# LFR, Armadillo repeat-containing protein LFR in Arabidopsis thaliana [Q9LS90]

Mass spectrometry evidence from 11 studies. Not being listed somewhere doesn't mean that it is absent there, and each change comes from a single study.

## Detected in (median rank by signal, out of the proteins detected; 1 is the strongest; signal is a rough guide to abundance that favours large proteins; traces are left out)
root [no. 3800 of 7800 (2 studies, 2800 to 4800)]
seedling [no. 3700 of 5600 (2 studies, 3100 to 4300)]
whole plant [no. 5400 of 10000 (1 study)]
seed [no. 4700 of 7800 (1 study)]

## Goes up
phosphate vs phosphate-starved, in Arabidopsis thaliana suspension cell cultures: quantified only in phosphate (n=4)

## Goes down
Cvi-0 vs Col-0, imbibed seeds, monosomal fraction, in seeds of Arabidopsis thaliana accession Cvi-0 vs seeds of Arabidopsis thaliana accession Col-0: 4× (n=3)

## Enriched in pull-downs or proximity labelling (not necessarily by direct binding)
SWP73B-YFP pull-down vs YFP-only control, in anti-GFP pull-downs from three-week-old Arabidopsis thaliana plants: 430× (n=6)
SWI3D-YFP pull-down vs YFP-only control, in anti-GFP pull-downs from three-week-old Arabidopsis thaliana plants: 390× (n=3)
BSH-YFP pull-down vs YFP-only control, in anti-GFP pull-downs from three-week-old Arabidopsis thaliana plants: 110× (n=4)
histone H2B-TurboID pull-down vs nuclear TurboID-YFP control, in biotin-labelled streptavidin pull-downs from transgenic Arabidopsis thaliana seedlings expressing nuclear TurboID-YFP: 2.4× (n=3)
CHR4 pull-down vs YFP alone, in GFP-trap pull-downs from nuclei of Arabidopsis thaliana shoot tissue: quantified only in CHR4 bait (n=3)
AP1 pull-down vs YFP alone, in GFP-trap pull-downs from nuclei of Arabidopsis thaliana shoot tissue: quantified only in AP1 bait (n=3)